Title: Xylem sap proteome of mock-inoculated Fusarium-resistant tomato carrying the I-2 gene (KG324) [1-148 of 297]

KG324 is a transgenic tomato line carrying the I-2 resistance gene, which recognizes the Fusarium oxysporum f. sp. lycopersici effector Avr2 and makes plants resistant to race 2 of this wilt pathogen. Four-week-old plants were root-dipped in water as a mock treatment. Xylem sap was collected two weeks later by bleeding from cut stems and pooled from many plants.

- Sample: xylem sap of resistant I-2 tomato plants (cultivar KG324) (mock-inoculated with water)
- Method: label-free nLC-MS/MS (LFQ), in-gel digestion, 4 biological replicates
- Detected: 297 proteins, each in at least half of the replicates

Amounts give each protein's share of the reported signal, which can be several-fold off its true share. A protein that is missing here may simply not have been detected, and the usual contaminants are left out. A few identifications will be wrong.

Peroxidase (K4AUE2): 7.9%; Uncharacterized protein (K4D338): 5.7%; Peptidase A1 domain-containing protein (LOC101264237): 5%; Uncharacterized protein (K4DG27): 4.7%; Uncharacterized protein (K4DBB0): 4.6%; Uncharacterized protein (K4BVR0): 4.4%; Uncharacterized protein (K4C145): 3.7%; Suberization-associated anionic peroxidase 1 (TAP1): 3.3%; Uncharacterized protein (K4DCX7): 2.9%; Uncharacterized protein (K4DGU7): 2.6%; Arabinosidase ARA-1 (Q944F3): 2.6%; Peroxidase (K4BCJ4): 2.2%; Uncharacterized protein (K4BD63): 1.9%; Uncharacterized protein (K4C131): 1.9%; Uncharacterized protein (K4B033): 1.8%; Uncharacterized protein (K4BUP8): 1.6%.
Uncharacterized protein (K4BVU1): 1.4%; Uncharacterized protein (K4CXC8): 1.4%; Beta-galactosidase (TBG5): 1.3%; Peroxidase (K4ASJ6): 1.2%; Alpha-galactosidase (K4BEV1): 1.2%; Peroxidase (K4BG30): 1.1%; Uncharacterized protein (K4BVA5): 1.1%; Pectinesterase (K4D4J0): 0.96%; Uncharacterized protein (K4BTI7): 0.95%; Uncharacterized protein (K4D0Y5): 0.93%; Uncharacterized protein (K4BUV9): 0.84%; P69B protein (P69B): 0.82%; Uncharacterized protein (K4CVF8): 0.81%; Alpha-mannosidase (LOC100500729): 0.77%; Peroxidase (K4B277): 0.76%; Uncharacterized protein (K4CPE5): 0.69%.
Uncharacterized protein (K4CEV0): 0.67%; Uncharacterized protein (K4D1H0): 0.65%; Peroxidase (K4CFF0): 0.65%; Pathogenesis-related leaf protein 6 (PR1B1): 0.61%; Peroxidase (K4C1C0): 0.61%; Osmotin-like protein TPM-1 (TPM-1): 0.59%; Acidic 26 kDa endochitinase (CHI3): 0.57%; Peroxidase (K4CAA1): 0.52%; Uncharacterized protein (K4BBH7): 0.51%; Expansin-like protein (EXLA1): 0.5%; Malate dehydrogenase (K4CGU8): 0.49%; Uncharacterized protein (K4BUF6): 0.49%; Uncharacterized protein (K4D2M7): 0.46%; Cysteine proteinase 3 (CYP-3): 0.44%; Uncharacterized protein (K4B267): 0.43%; Peroxidase (K4CQE1): 0.43%.
Uncharacterized protein (K4CUU2): 0.42%; Uncharacterized protein (K4DCS5): 0.42%; Uncharacterized protein (K4C8U3): 0.39%; Xyloglucan endotransglucosylase/hydrolase (XTH3): 0.38%; Uncharacterized protein (K4B3H0): 0.36%; Peroxidase (K4ASJ5): 0.35%; Polyphenol oxidase E, chloroplastic (Q08307): 0.34%; Neutral leucine aminopeptidase, chloroplastic (LapN): 0.34%; Uncharacterized protein (K4AX61): 0.32%; Uncharacterized protein (K4CHJ1): 0.32%; Uncharacterized protein (K4D1T4): 0.31%; Low-temperature-induced cysteine proteinase (C14): 0.3%; Uncharacterized protein (K4B6X9): 0.29%; Uncharacterized protein (K4B0Q2): 0.29%; Uncharacterized protein (K4AZ93): 0.29%; Uncharacterized protein (K4AXG2): 0.29%.
Peroxidase (K4BDL3): 0.28%; Peroxidase (K4B6T2): 0.26%; Uncharacterized protein (K4BMB8): 0.26%; Uncharacterized protein (K4DI33): 0.26%; Peroxidase (K4C1Q9): 0.26%; Peroxidase (K4C5I8): 0.25%; Uncharacterized protein (K4BU57): 0.24%; Uncharacterized protein (K4BE45): 0.22%; Peroxidase (K4CA23): 0.22%; Enolase (PGH1): 0.21%; Uncharacterized protein (K4CQF5): 0.2%; Uncharacterized protein (K4CZD6): 0.2%; Pectinesterase (K4B9P3): 0.2%; Uncharacterized protein (K4CBM5): 0.19%; Carboxypeptidase (K4C9K1): 0.18%; Alpha-galactosidase (K4BY93): 0.18%.
Uncharacterized protein (K4BVZ8): 0.17%; Superoxide dismutase [Cu-Zn] 2 (SODCC.5/SODCC.1): 0.17%; Uncharacterized protein (K4CIQ4): 0.16%; Xyloglucan endotransglucosylase/hydrolase (K4BFF2): 0.16%; Uncharacterized protein (K4D691): 0.16%; Uncharacterized protein (K4BG34): 0.16%; Uncharacterized protein (K4C8U4): 0.15%; Uncharacterized protein (K4CVC3): 0.15%; Heat shock cognate 70 kDa protein 2 (HSC-2): 0.14%; Uncharacterized protein (K4CAY1): 0.13%; Beta-hexosaminidase (LOC100529103): 0.13%; Suberization-associated anionic peroxidase 2 (TAP2): 0.13%; Glutamate decarboxylase (LeGAD2): 0.12%; Uncharacterized protein (K4DBU6): 0.12%; Uncharacterized protein (K4AXP0): 0.12%; Basic 30 kDa endochitinase (CHI9): 0.12%.
Monodehydroascorbate reductase (AFRR): 0.12%; Uncharacterized protein (K4CMF9): 0.11%; Purple acid phosphatase (K4AX84): 0.11%; Peroxidase (K4BTH7): 0.11%; Lactoylglutathione lyase (K4B9T4): 0.11%; Uncharacterized protein (K4CI69): 0.11%; Cysteine protease (Rcr3): 0.11%; Uncharacterized protein (K4B2Y3): 0.11%; Uncharacterized protein (K4CNY6): 0.11%, detected in 3 of 4; Uncharacterized protein (K4BNM2): 0.1%; Acidic 27 kDa endochitinase (CHI17): 0.1%; Uncharacterized protein (K4CXN7): 0.1%; Superoxide dismutase (sodb): 0.1%, detected in 3 of 4; Uncharacterized protein (K4DD79): 0.1%; Uncharacterized protein (K4D9N7): 0.099%; Fructokinase-2 (FRK2): 0.095%.
Uncharacterized protein (K4B1G1): 0.094%; Uncharacterized protein (K4D1N6): 0.094%; Uncharacterized protein (K4BVN4): 0.089%; Purple acid phosphatase (K4BXU9): 0.088%; Glucan endo-1,3-beta-glucosidase B (Q01413): 0.088%; Uncharacterized protein (K4BZT8): 0.087%; Glucan endo-1,3-beta-glucosidase A (Q01412): 0.085%; Uncharacterized protein (K4BXC1): 0.084%; Alpha-galactosidase (K4BP29): 0.082%; Uncharacterized protein (K4BAL4): 0.081%; Uncharacterized protein (K4CHA5): 0.081%; Uncharacterized protein (K4B1G8): 0.078%, detected in 3 of 4; Uncharacterized protein (K4CNZ0): 0.077%, detected in 3 of 4; Pectinesterase (K4CEI4): 0.075%; Uncharacterized protein (K4CQ91): 0.074%; Uncharacterized protein (K4B0D3): 0.073%.
Uncharacterized protein (K4C2F3): 0.073%; Beta-hexosaminidase (K4C2E8): 0.072%; Purple acid phosphatase (K4CBN7): 0.071%; Uncharacterized protein (K4C3A0): 0.067%; Uncharacterized protein (K4C947): 0.066%; Uncharacterized protein (K4D3L8): 0.064%; Purple acid phosphatase (K4DC68): 0.063%; SlArf protein ( Xyl3protein ) (SlArf): 0.062%, detected in 3 of 4; Uncharacterized protein (K4CAY2): 0.061%; Uncharacterized protein (K4CP59): 0.061%; Uncharacterized protein (K4B143): 0.06%; Uncharacterized protein (K4CNR8): 0.06%; Aconitate hydratase (K4DBC4): 0.059%; Ribulose bisphosphate carboxylase large chain (rbcL): 0.058%; Uncharacterized protein (K4CLQ0): 0.057%; Carboxypeptidase (K4D9N3): 0.057%.
Uncharacterized protein (K4BIG5): 0.057%; Uncharacterized protein (K4C3T2): 0.056%; Uncharacterized protein (K4BFN4): 0.055%; Uncharacterized protein (K4BQE7): 0.054%.

A peroxidase, an aspartic protease and uncharacterized proteins lead the list, with further peroxidases and cell-wall glycosidases. Defence proteins such as P69B subtilase, a PR-1-type protein, the osmotin-like TPM-1 and an acidic chitinase are already present without any pathogen.